Title: Probable 2-ketogluconate reductase (yvcT), Bacillus subtilis

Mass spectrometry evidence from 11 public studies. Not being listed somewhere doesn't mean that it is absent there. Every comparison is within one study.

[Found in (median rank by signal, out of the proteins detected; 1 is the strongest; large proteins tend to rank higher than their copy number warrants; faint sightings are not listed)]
  pellicle biofilm; rank 380 of 2500 (1 study)
  cultured cells; rank 440 of 1700 (8 studies, middle half 420 to 490)
  spores and germinating cells; rank 580 of 1500 (1 study)
  spores; rank 700 of 1300 (1 study)

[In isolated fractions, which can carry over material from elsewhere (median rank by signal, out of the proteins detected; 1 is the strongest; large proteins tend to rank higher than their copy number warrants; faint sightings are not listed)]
  cultured cells, soluble fraction; rank 310 of 1700 (1 study)

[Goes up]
  3% ethanol (60 min) vs untreated — Bacillus subtilis PY79 wild-type cells — 2.7× (n=3)
  3% ethanol (60 min) vs untreated, in stressosome deletion strain — Bacillus subtilis PY79 cells with clean deletion of rsbRA-rsbS and all other stressosome components — 2.7× (n=3)
  3% ethanol (60 min) vs untreated, in rsbRA/rsbS stop-codon strain — Bacillus subtilis PY79 cells with stop codons in rsbRA and rsbS and deletion of other stressosome components — 2.9× (n=3)
  30 min at 54 °C vs before heat shock, wild type — Bacillus subtilis cultures grown in LB medium at 37 °C — 1.8× (n=3)
  60 min at 54 °C vs before heat shock, wild type — Bacillus subtilis cultures grown in LB medium at 37 °C — 2.4× (n=3)
  60 min at 54 °C vs before heat shock, ymcA deletion — Bacillus subtilis cultures grown in LB medium at 37 °C — 2.2× (n=3)
  transition phase vs late exponential phase, wild type — Bacillus subtilis 168 cells grown in LB — 1.5× (n=4)
  transition phase vs late exponential phase, ymcA deletion — Bacillus subtilis 168 cells grown in LB — 1.8× (n=4)
  transition phase vs late exponential phase, (p)ppGpp0 mutant — Bacillus subtilis 168 cells grown in LB — 1.5× (n=4)

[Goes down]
  ymcA deletion vs (p)ppGpp0 parent, late exponential phase — Bacillus subtilis 168 cells grown in LB — 1.8× (n=4)